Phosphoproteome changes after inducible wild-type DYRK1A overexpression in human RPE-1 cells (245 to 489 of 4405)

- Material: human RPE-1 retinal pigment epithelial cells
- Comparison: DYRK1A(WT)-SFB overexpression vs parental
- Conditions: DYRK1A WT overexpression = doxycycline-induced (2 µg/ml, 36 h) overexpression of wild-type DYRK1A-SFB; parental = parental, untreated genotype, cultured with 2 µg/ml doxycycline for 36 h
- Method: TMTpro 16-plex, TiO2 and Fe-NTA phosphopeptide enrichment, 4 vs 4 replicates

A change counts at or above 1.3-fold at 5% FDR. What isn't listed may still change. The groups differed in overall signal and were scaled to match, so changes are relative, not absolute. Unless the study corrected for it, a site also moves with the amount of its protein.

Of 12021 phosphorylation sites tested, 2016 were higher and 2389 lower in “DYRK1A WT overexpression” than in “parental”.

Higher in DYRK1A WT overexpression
- Atypical chemokine receptor 3 (ACKR3 S360) [P25106]	3.7-fold, 4/4 agree
- Actin-binding LIM protein 1 (ABLIM1 S93) [J3QSX6]	3.7-fold, 4/4 agree
- Reticulon-4 (RTN4 S121) [Q9NQC3]	3.7-fold, 4/4 agree
- Cell cycle checkpoint control protein RAD9A (RAD9A S380) [Q99638]	3.7-fold, 4/4 agree
- Protein SET (SET S7) [Q01105]	3.7-fold, 4/4 agree
- Sodium bicarbonate cotransporter 3 (SLC4A7 S407) [Q9Y6M7]	3.6-fold, 4/4 agree
- GRAM domain-containing protein 2B (GRAMD2B S53) [Q96HH9]	3.6-fold, 4/4 agree
- Integrator complex subunit 3 (INTS3 S502) [Q68E01]	3.6-fold, 4/4 agree
- Keratin, type II cytoskeletal 8 (KRT8 S24) [P05787]	3.6-fold, 4/4 agree
- Contactin-associated protein-like 5 (CNTNAP5 S1151) [Q8WYK1]	3.6-fold, 4/4 agree
- Zinc finger protein 275 (ZNF275 S76) [Q9NSD4]	3.6-fold, 4/4 agree
- Microtubule-associated protein 1B (MAP1B T1853) [P46821]	3.6-fold, 4/4 agree
- Leiomodin-1 (LMOD1 S555) [P29536]	3.6-fold, 4/4 agree
- Gamma-adducin (ADD3 S42) [Q9UEY8]	3.6-fold, 4/4 agree
- Poly (ADP-ribose) polymerase family, member 9, isoform CRA_b (PARP9 S851) [Q8IXQ6]	3.6-fold, 4/4 agree
- CREB/ATF bZIP transcription factor (CREBZF S198) [Q9NS37]	3.5-fold, 4/4 agree
- Pleckstrin homology-like domain family B member 2 (PHLDB2 S73) [Q86SQ0]	3.5-fold, 4/4 agree
- Synaptopodin-2 (SYNPO2 S363) [Q9UMS6]	3.5-fold, 4/4 agree
- Cadherin-6 (CDH6 S786) [P55285]	3.5-fold, 4/4 agree
- Intersectin-1 (ITSN1 S902) [Q15811]	3.4-fold, 4/4 agree
- CDC42 small effector protein 1 (CDC42SE1 S74) [Q9NRR8]	3.4-fold, 4/4 agree
- Protein canopy homolog 2 (CNPY2 S115) [Q9Y2B0]	3.3-fold, 4/4 agree
- Palladin (PALLD S1121) [Q8WX93]	3.3-fold, 4/4 agree
- BCL2/adenovirus E1B 19 kDa protein-interacting protein 3 (BNIP3 S134) [F6RP06]	3.3-fold, 4/4 agree
- Syndecan (SDC2 S187) [P34741]	3.3-fold, 4/4 agree
- LIM domain and actin-binding protein 1 (LIMA1 S617) [Q9UHB6]	3.3-fold, 4/4 agree
- Lamin-B2 (LMNB2 T34) [Q03252]	3.3-fold, 4/4 agree
- E3 ubiquitin-protein ligase RNF14 (RNF14 T165) [Q9UBS8]	3.3-fold, 4/4 agree
- CAP-Gly domain-containing linker protein 2 (CLIP2 S923) [Q9UDT6]	3.3-fold, 4/4 agree
- Actin filament-associated protein 1 (AFAP1 S704) [Q8N556]	3.3-fold, 4/4 agree
- Protein PML (PML S518) [P29590]	3.3-fold, 4/4 agree
- ELKS/Rab6-interacting/CAST family member 1 (ERC1 S730) [Q8IUD2]	3.3-fold, 4/4 agree
- Plakophilin-2 (PKP2 S154) [Q99959]	3.3-fold, 4/4 agree
- Tensin-3 (TNS3 S969) [Q68CZ2]	3.3-fold, 4/4 agree
- Ras-related GTP-binding protein C (RRAGC T394) [Q9HB90]	3.2-fold, 4/4 agree
- LIM domain and actin-binding protein 1 (LIMA1 S371) [Q9UHB6]	3.2-fold, 4/4 agree
- Protein PML (PML T867) [P29590]	3.2-fold, 4/4 agree
- Plakophilin-2 (PKP2 S155) [Q99959]	3.2-fold, 4/4 agree
- Tensin-3 (TNS3 S1149) [Q68CZ2]	3.2-fold, 4/4 agree
- Transcription factor RFX3 (RFX3 S155) [P48380]	3.2-fold, 4/4 agree
- Coiled-coil domain-containing protein 80 (CCDC80 S409) [Q76M96]	3.2-fold, 4/4 agree
- Dynactin subunit 2 (DCTN2 S320) [Q13561]	3.2-fold, 4/4 agree
- Nuclear factor of activated T-cells 5 (NFAT5 S145) [O94916]	3.2-fold, 4/4 agree
- LIM and calponin homology domains-containing protein 1 (LIMCH1 S670) [Q9UPQ0]	3.2-fold, 4/4 agree
- Tether containing UBX domain for GLUT4 (ASPSCR1 S502) [Q9BZE9]	3.2-fold, 4/4 agree
- V-type immunoglobulin domain-containing suppressor of T-cell activation (VSIR S235) [Q9H7M9]	3.2-fold, 4/4 agree
- Vinculin (VCL S566) [P18206]	3.2-fold, 4/4 agree
- Cadherin-10 (CDH10 T701) [Q9Y6N8]	3.2-fold, 4/4 agree
- Actin filament-associated protein 1 (AFAP1 S665) [Q8N556]	3.1-fold, 4/4 agree
- Lysine-specific histone demethylase 1A (KDM1A T841) [O60341]	3.1-fold, 4/4 agree
- Keratin, type I cytoskeletal 18 (KRT18 S7) [P05783]	3.1-fold, 4/4 agree
- Microtubule-associated protein 1A (MAP1A S1791) [P78559]	3.1-fold, 4/4 agree
- Phosphatidylserine synthase 2 (PTDSS2 S16) [Q9BVG9]	3.1-fold, 4/4 agree
- Large neutral amino acids transporter small subunit 1 (SLC7A5 S35) [Q01650]	3.1-fold, 4/4 agree
- Lysophosphatidylcholine acyltransferase 2 (LPCAT2 S34) [Q7L5N7]	3.1-fold, 4/4 agree
- RNA-binding protein 6 (RBM6 S353) [P78332]	3.1-fold, 4/4 agree
- Biorientation of chromosomes in cell division protein 1-like 1 (BOD1L1 S538) [Q8NFC6]	3.1-fold, 4/4 agree
- Keratin, type I cytoskeletal 18 (KRT18 S34) [P05783]	3.1-fold, 4/4 agree
- 7-dehydrocholesterol reductase (DHCR7 S14) [Q9UBM7]	3-fold, 4/4 agree
- Catenin beta-1 (CTNNB1 S191) [P35222]	3-fold, 4/4 agree
- Nischarin (NISCH T1282) [Q9Y2I1]	3-fold, 4/4 agree
- Caldesmon (CALD1 S202) [Q05682]	3-fold, 4/4 agree
- Electrogenic sodium bicarbonate cotransporter 1 (SLC4A4 S1029 and/or S1034) [Q9Y6R1]	3-fold, 4/4 agree
- Raftlin (RFTN1 S220) [Q14699]	3-fold, 4/4 agree
- Filamin A-interacting protein 1-like (FILIP1L T994) [Q4L180]	3-fold, 4/4 agree
- Nesprin-1 (SYNE1 S8280) [Q8NF91]	3-fold, 4/4 agree
- Protein PRRC2C (PRRC2C T2682) [Q9Y520]	3-fold, 4/4 agree
- RNA polymerase I-specific transcription initiation factor RRN3 (RRN3 S649) [Q9NYV6]	3-fold, 4/4 agree
- Plakophilin-2 (PKP2 S151) [Q99959]	3-fold, 4/4 agree
- Cytospin-B (SPECC1 S216) [Q5M775]	3-fold, 4/4 agree
- E3 ubiquitin-protein ligase CBL (CBL S452) [P22681]	2.9-fold, 4/4 agree
- TBC domain-containing protein kinase-like protein (TBCK S749) [Q8TEA7]	2.9-fold, 4/4 agree
- Keratin, type II cytoskeletal 8 (KRT8 S475) [P05787]	2.9-fold, 4/4 agree
- NADH dehydrogenase [ubiquinone] flavoprotein 3, mitochondrial (NDUFV3 S105) [P56181]	2.9-fold, 4/4 agree
- Lipopolysaccharide-responsive and beige-like anchor protein (LRBA S1498) [P50851]	2.9-fold, 4/4 agree
- Serine/arginine repetitive matrix protein 2 (SRRM2 T367) [Q9UQ35]	2.9-fold, 4/4 agree
- ESF1 homolog (ESF1 S694) [Q9H501]	2.9-fold, 4/4 agree
- Constitutive coactivator of PPAR-gamma-like protein 1 (FAM120A S1075) [Q9NZB2]	2.9-fold, 4/4 agree
- Plakophilin-4 (PKP4 S221) [Q99569]	2.9-fold, 4/4 agree
- Syncoilin (SYNC S26) [Q9H7C4]	2.9-fold, 4/4 agree
- Heat shock 70 kDa protein 1B (HSPA1B T636) [P0DMV9]	2.9-fold, 4/4 agree
- Transmembrane protein 47 (TMEM47 S6) [Q9BQJ4]	2.9-fold, 4/4 agree
- Striated muscle preferentially expressed protein kinase (SPEG S2109) [Q15772]	2.9-fold, 4/4 agree
- Polyadenylate-binding protein 2 (PABPN1 S150) [Q86U42]	2.9-fold, 4/4 agree
- Diacylglycerol kinase (DGKA S9) [P23743]	2.9-fold, 4/4 agree
- Endoplasmic reticulum junction formation protein lunapark (LNPK T179) [Q9C0E8]	2.9-fold, 4/4 agree
- Palladin (PALLD S963) [Q8WX93]	2.9-fold, 4/4 agree
- Inverted formin-2 (INF2 S372) [Q27J81]	2.9-fold, 4/4 agree
- Keratin, type II cytoskeletal 8 (KRT8 S34) [P05787]	2.9-fold, 4/4 agree
- Pleckstrin homology-like domain family B member 2 (PHLDB2 T404) [Q86SQ0]	2.9-fold, 4/4 agree
- Zinc finger CCCH-type antiviral protein 1 (ZC3HAV1 S378) [Q7Z2W4]	2.9-fold, 4/4 agree
- Microtubule-associated protein 1A (MAP1A S1776) [P78559]	2.9-fold, 4/4 agree
- Ganglioside-induced differentiation-associated protein 1 (GDAP1 S11) [Q8TB36]	2.9-fold, 4/4 agree
- RNA polymerase I-specific transcription initiation factor RRN3 (RRN3 S44) [Q9NYV6]	2.9-fold, 4/4 agree
- FMR1-interacting protein NUFIP2 (NUFIP2 T571) [Q7Z417]	2.9-fold, 4/4 agree
- FMR1-interacting protein NUFIP2 (NUFIP2 S572) [Q7Z417]	2.9-fold, 4/4 agree
- Histone-lysine N-methyltransferase, H3 lysine-79 specific (DOT1L S471) [Q8TEK3]	2.8-fold, 4/4 agree
- PTB-containing, cubilin and LRP1-interacting protein (PID1 S247) [Q7Z2X4]	2.8-fold, 4/4 agree
- Inactive tyrosine-protein kinase PEAK1 (PEAK1 S1033 and/or S1035) [Q9H792]	2.8-fold, 4/4 agree
- Interferon alpha-inducible protein 6 (IFI6 S125) [P09912]	2.8-fold, 4/4 agree
- Chromodomain-helicase-DNA-binding protein 1-like (CHD1L S636) [Q86WJ1]	2.8-fold, 4/4 agree
- Fibrocystin-L (PKHD1L1 T3244) [Q86WI1]	2.8-fold, 4/4 agree
- Sorting nexin-14 (SNX14 S487) [Q9Y5W7]	2.8-fold, 4/4 agree
- RelA-associated inhibitor (PPP1R13L S280) [Q8WUF5]	2.8-fold, 4/4 agree
- Signal peptide peptidase-like 2B (SPPL2B S583) [Q8TCT7]	2.8-fold, 4/4 agree
- Transcriptional adapter 2-alpha (TADA2L S361) [A0A024R0Y4]	2.8-fold, 4/4 agree
- Copine-1 (CPNE1 S55) [Q99829]	2.8-fold, 4/4 agree
- Ankyrin-2 (ANK2 S34) [Q01484]	2.8-fold, 4/4 agree
- Fibronectin type-III domain-containing protein 3A (FNDC3A S213) [Q9Y2H6]	2.8-fold, 4/4 agree
- Alsin (ALS2 S1335) [Q96Q42]	2.8-fold, 4/4 agree
- Actin-binding LIM protein 1 (ABLIM1 S209) [J3QSX6]	2.8-fold, 4/4 agree
- STE20-like serine/threonine-protein kinase (SLK S779) [Q9H2G2]	2.8-fold, 4/4 agree
- Filamin-A (FLNA S1734) [P21333]	2.7-fold, 4/4 agree
- Keratin, type II cytoskeletal 8 (KRT8 S477) [P05787]	2.7-fold, 4/4 agree
- Melanoma inhibitory activity protein 2 (MIA2 S1144) [Q96PC5]	2.7-fold, 4/4 agree
- TSC22 domain family protein 3 (TSC22D3 S122) [Q99576]	2.7-fold, 4/4 agree
- Dedicator of cytokinesis protein 7 (DOCK7 S946) [Q96N67]	2.7-fold, 4/4 agree
- NSFL1 cofactor p47 (NSFL1C S114) [Q9UNZ2]	2.7-fold, 4/4 agree
- Transducin-like enhancer protein 3 (TLE3 Y220) [Q04726]	2.7-fold, 4/4 agree
- Sorbin and SH3 domain-containing protein 2 (SORBS2 S299) [O94875]	2.7-fold, 4/4 agree
- Fibronectin (FN1 S2475) [P02751]	2.7-fold, 4/4 agree
- Transport and Golgi organization protein 1 homolog (MIA3 S876) [Q5JRA6]	2.7-fold, 4/4 agree
- Exonuclease 3'-5' domain-containing protein 2 (EXD2 S407) [Q9NVH0]	2.7-fold, 4/4 agree

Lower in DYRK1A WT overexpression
- Retinoblastoma-associated protein (RB1 S838) [P06400]	4.3-fold, 4/4 agree
- Nuclear ubiquitous casein and cyclin-dependent kinase substrate 1 (NUCKS1 T179) [Q9H1E3]	4.3-fold, 4/4 agree
- Holliday junction recognition protein (HJURP S412) [Q8NCD3]	4.2-fold, 4/4 agree
- DNA ligase 1 (LIG1 S141) [P18858]	4.2-fold, 4/4 agree
- Proliferation marker protein Ki-67 (MKI67 S1256) [P46013]	4.2-fold, 4/4 agree
- Holliday junction recognition protein (HJURP S473) [Q8NCD3]	4.2-fold, 4/4 agree
- Ubiquitin carboxyl-terminal hydrolase (USP36 S952) [Q9P275]	4.2-fold, 4/4 agree
- Transcription factor E2F8 (E2F8 S664) [A0AVK6]	4.2-fold, 4/4 agree
- ATPase family AAA domain-containing protein 2 (ATAD2 S327) [Q6PL18]	4.1-fold, 4/4 agree
- DNA ligase 1 (LIG1 T183) [P18858]	4.1-fold, 4/4 agree
- U3 small nucleolar RNA-associated protein 14 homolog A (UTP14A T448) [Q9BVJ6]	4.1-fold, 4/4 agree
- Wee1-like protein kinase (WEE1 S139) [P30291]	4.1-fold, 4/4 agree
- Condensin complex subunit 2 (NCAPH S70) [Q15003]	4.1-fold, 4/4 agree
- MAX gene-associated protein (MGA S1457) [Q8IWI9]	4.1-fold, 4/4 agree
- Histone H3.2 (H3C15 S29) [Q71DI3]	4.1-fold, 4/4 agree
- Condensin complex subunit 3 (NCAPG S390) [Q9BPX3]	4.1-fold, 4/4 agree
- Anillin (ANLN S323) [Q9NQW6]	4.1-fold, 4/4 agree
- Histone-lysine N-methyltransferase SUV39H1 (SUV39H1 S391) [O43463]	4.1-fold, 4/4 agree
- DNA topoisomerase 2-alpha (TOP2A S1525) [P11388]	4.1-fold, 4/4 agree
- COP9 signalosome complex subunit 1 (GPS1 T479) [Q13098]	4.1-fold, 4/4 agree
- Proliferation marker protein Ki-67 (MKI67 T2504) [P46013]	4.1-fold, 4/4 agree
- Myb/SANT-like DNA-binding domain-containing protein 2 (MSANTD2 S13) [Q6P1R3]	4.1-fold, 4/4 agree
- Origin recognition complex subunit 1 (ORC1 S287) [Q13415]	4.1-fold, 4/4 agree
- Structural maintenance of chromosomes protein 4 (SMC4 T44) [Q9NTJ3]	4-fold, 4/4 agree
- Inhibitor of growth protein 5 (ING5 T152) [Q8WYH8]	4-fold, 4/4 agree
- ATPase family AAA domain-containing protein 5 (ATAD5 S1222) [Q96QE3]	4-fold, 4/4 agree
- TIMELESS-interacting protein (TIPIN S222) [Q9BVW5]	4-fold, 4/4 agree
- Abnormal spindle-like microcephaly-associated protein (ASPM S367) [Q8IZT6]	4-fold, 4/4 agree
- Histone H1.5 (H1-5 S18) [P16401]	4-fold, 4/4 agree
- Lamina-associated polypeptide 2, isoform alpha (TMPO S351) [P42166]	4-fold, 4/4 agree
- DNA mismatch repair protein Msh6 (MSH6 S830) [P52701]	4-fold, 4/4 agree
- Kinesin-like protein KIF18B (KIF18B S681) [Q86Y91]	4-fold, 4/4 agree
- Histone acetyltransferase KAT7 (KAT7 T85) [O95251]	4-fold, 4/4 agree
- Ras GTPase-activating-like protein IQGAP3 (IQGAP3 T1415) [Q86VI3]	4-fold, 4/4 agree
- Proliferation marker protein Ki-67 (MKI67 S1376) [P46013]	4-fold, 4/4 agree
- Inner centromere protein (INCENP T213) [Q9NQS7]	4-fold, 4/4 agree
- Retinoblastoma-associated protein (RB1 T353) [P06400]	4-fold, 4/4 agree
- Microtubule-associated protein 1B (MAP1B S1852) [P46821]	4-fold, 4/4 agree
- Nuclear autoantigenic sperm protein (NASP S421) [P49321]	4-fold, 4/4 agree
- Uracil-DNA glycosylase (UNG T60) [P13051]	3.9-fold, 4/4 agree
- Zinc finger protein 618 (ZNF618 S176) [Q5T7W0]	3.9-fold, 4/4 agree
- Transforming acidic coiled-coil-containing protein 3 (TACC3 S71) [Q9Y6A5]	3.9-fold, 4/4 agree
- Activity-dependent neuroprotector homeobox protein (ADNP S98) [Q9H2P0]	3.9-fold, 4/4 agree
- ATPase family AAA domain-containing protein 5 (ATAD5 S1214) [Q96QE3]	3.9-fold, 4/4 agree
- Importin subunit alpha-1 (KPNA2 S24) [P52292]	3.9-fold, 4/4 agree
- Borealin (CDCA8 S219) [Q53HL2]	3.9-fold, 4/4 agree
- Histone H2B (HIST1H2BN S39) [U3KQK0]	3.9-fold, 4/4 agree
- Kinetochore-associated protein DSN1 homolog (DSN1 S125) [Q9H410]	3.9-fold, 4/4 agree
- PMF1-BGLAP readthrough (PMF1-BGLAP S127) [A0A087WT04]	3.9-fold, 4/4 agree
- Treacle protein (TCOF1 S906) [Q13428]	3.9-fold, 4/4 agree
- Breast cancer type 1 susceptibility protein (BRCA1 S434) [P38398]	3.9-fold, 4/4 agree
- Chromosome-associated kinesin KIF4A (KIF4A S801) [O95239]	3.8-fold, 4/4 agree
- DNA repair protein XRCC1 (XRCC1 S241) [P18887]	3.8-fold, 4/4 agree
- Telomere-associated protein RIF1 (RIF1 S2196) [Q5UIP0]	3.8-fold, 4/4 agree
- Protein lin-54 homolog (LIN54 S310) [Q6MZP7]	3.8-fold, 4/4 agree
- DNA replication licensing factor MCM2 (MCM2 S31) [P49736]	3.8-fold, 4/4 agree
- Transforming acidic coiled-coil-containing protein 3 (TACC3 S434) [Q9Y6A5]	3.8-fold, 4/4 agree
- DNA endonuclease RBBP8 (RBBP8 S327) [Q99708]	3.8-fold, 4/4 agree
- Proliferation marker protein Ki-67 (MKI67 T1869) [P46013]	3.8-fold, 4/4 agree
- G2 and S phase-expressed protein 1 (GTSE1 S594) [Q9NYZ3]	3.8-fold, 4/4 agree
- Chromatin assembly factor 1 subunit B (CHAF1B S429) [Q13112]	3.8-fold, 4/4 agree
- Protein lin-9 homolog (LIN9 T96) [Q5TKA1]	3.8-fold, 4/4 agree
- Rho GTPase-activating protein 11A (ARHGAP11A S285) [Q6P4F7]	3.8-fold, 4/4 agree
- Centromere protein C (CENPC S96) [Q03188]	3.8-fold, 4/4 agree
- BRCA1-associated RING domain protein 1 (BARD1 T299) [Q99728]	3.8-fold, 4/4 agree
- Cell division cycle-associated protein 3 (CDCA3 S94) [Q99618]	3.8-fold, 4/4 agree
- M-phase inducer phosphatase 3 (CDC25C S216) [P30307]	3.7-fold, 4/4 agree
- Chromosome-associated kinesin KIF4A (KIF4A S1186) [O95239]	3.7-fold, 4/4 agree
- ATPase family AAA domain-containing protein 2 (ATAD2 S41) [Q6PL18]	3.7-fold, 4/4 agree
- Claspin (CLSPN S839) [Q9HAW4]	3.7-fold, 4/4 agree
- M-phase inducer phosphatase 2 (CDC25B S353) [P30305]	3.7-fold, 4/4 agree
- Macrophage immunometabolism regulator (MACIR S25) [Q96GV9]	3.7-fold, 4/4 agree
- Proliferation marker protein Ki-67 (MKI67 S538) [P46013]	3.7-fold, 4/4 agree
- MRG/MORF4L-binding protein (MRGBP S195) [Q9NV56]	3.7-fold, 4/4 agree
- Proliferation marker protein Ki-67 (MKI67 S584) [P46013]	3.7-fold, 4/4 agree
- Structural maintenance of chromosomes protein 1A (SMC1A S970) [Q14683]	3.7-fold, 4/4 agree
- DNA polymerase alpha subunit B (POLA2 T130) [Q14181]	3.7-fold, 4/4 agree
- Shugoshin 1 (SGO1 S256) [Q5FBB7]	3.7-fold, 4/4 agree
- MKI67 FHA domain-interacting nucleolar phosphoprotein (NIFK T234) [Q9BYG3]	3.7-fold, 4/4 agree
- Centromere protein C (CENPC S316) [Q03188]	3.7-fold, 4/4 agree
- Zinc finger homeobox protein 3 (ZFHX3 S2625) [Q15911]	3.7-fold, 4/4 agree
- RAD51-associated protein 1 (RAD51AP1 S327) [Q96B01]	3.7-fold, 4/4 agree
- Telomeric repeat-binding factor 1 (TERF1 T371) [P54274]	3.7-fold, 4/4 agree
- Protein timeless homolog (TIMELESS S1173) [Q9UNS1]	3.7-fold, 4/4 agree
- DNA replication licensing factor MCM3 (MCM3 S728) [P25205]	3.7-fold, 4/4 agree
- BRCA1-associated RING domain protein 1 (BARD1 S410) [Q99728]	3.7-fold, 4/4 agree
- Structural maintenance of chromosomes protein 1A (SMC1A S360) [Q14683]	3.7-fold, 4/4 agree
- Chromatin assembly factor 1 subunit B (CHAF1B T432) [Q13112]	3.6-fold, 4/4 agree
- DNA polymerase alpha subunit B (POLA2 T127) [Q14181]	3.6-fold, 4/4 agree
- Bifunctional 3'-5' exonuclease/ATP-dependent helicase WRN (WRN S1133) [Q14191]	3.6-fold, 4/4 agree
- Chromatin assembly factor 1 subunit B (CHAF1B S428) [Q13112]	3.6-fold, 4/4 agree
- Sororin (CDCA5 S21) [Q96FF9]	3.6-fold, 4/4 agree
- Nibrin (NBN S432) [O60934]	3.6-fold, 4/4 agree
- Protein Wiz (WIZ S1134) [O95785]	3.6-fold, 4/4 agree
- Histone-lysine N-methyltransferase NSD2 (NSD2 S614) [O96028]	3.6-fold, 4/4 agree
- Proliferation marker protein Ki-67 (MKI67 T1315) [P46013]	3.6-fold, 4/4 agree
- Kinesin-like protein KIF2A (KIF2A S484) [O00139]	3.6-fold, 4/4 agree
- DNA cross-link repair 1A protein (DCLRE1A S590) [Q6PJP8]	3.6-fold, 4/4 agree
- DNA (cytosine-5)-methyltransferase 1 (DNMT1 S154) [P26358]	3.6-fold, 4/4 agree
- E3 ubiquitin-protein ligase RAD18 (RAD18 S471) [Q9NS91]	3.6-fold, 4/4 agree
- Tonsoku-like protein (TONSL S719) [Q96HA7]	3.6-fold, 4/4 agree
- Fizzy-related protein homolog (FZR1 S133) [Q9UM11]	3.6-fold, 2/2 agree
- Proliferation marker protein Ki-67 (MKI67 S2135) [P46013]	3.6-fold, 4/4 agree
- Thymidine kinase (TK1 S231) [P04183]	3.6-fold, 4/4 agree
- DNA repair protein REV1 (REV1 S1097) [Q9UBZ9]	3.6-fold, 4/4 agree
- HIRA-interacting protein 3 (HIRIP3 S87) [Q9BW71]	3.6-fold, 4/4 agree
- Inflammation and lipid regulator with UBA-like and NBR1-like domains (C6orf106 S141) [Q5TH58]	3.6-fold, 4/4 agree
- CASP8-associated protein 2 (CASP8AP2 S567) [Q9UKL3]	3.6-fold, 4/4 agree
- ORC ubiquitin ligase 1 (OBI1 T524) [Q5W0B1]	3.6-fold, 4/4 agree
- Nucleolar transcription factor 1 (UBTF S389) [P17480]	3.5-fold, 4/4 agree
- Outer kinetochore KNL1 complex subunit KNL1 (KNL1 S60) [Q8NG31]	3.5-fold, 4/4 agree
- SKI family transcriptional corepressor 2 (SKOR2 S617 and/or S622) [Q2VWA4]	3.5-fold, 4/4 agree
- Suppressor APC domain-containing protein 2 (SAPCD2 S276) [Q86UD0]	3.5-fold, 4/4 agree
- Akirin-2 (AKIRIN2 S21) [Q53H80]	3.5-fold, 4/4 agree
- Chromobox protein homolog 8 (CBX8 S256) [Q9HC52]	3.5-fold, 4/4 agree
- Cell division cycle-associated protein 2 (CDCA2 S936) [Q69YH5]	3.5-fold, 4/4 agree
- Proliferation marker protein Ki-67 (MKI67 S2223) [P46013]	3.5-fold, 4/4 agree
- Fizzy-related protein homolog (FZR1 S151) [Q9UM11]	3.5-fold, 4/4 agree
- Transforming acidic coiled-coil-containing protein 3 (TACC3 S73) [Q9Y6A5]	3.5-fold, 4/4 agree
- Inner centromere protein (INCENP T239) [Q9NQS7]	3.5-fold, 4/4 agree
- Sperm-associated antigen 7 (SPAG7 S158) [O75391]	3.5-fold, 4/4 agree
- Prothymosin alpha (PTMA S9) [P06454]	3.5-fold, 4/4 agree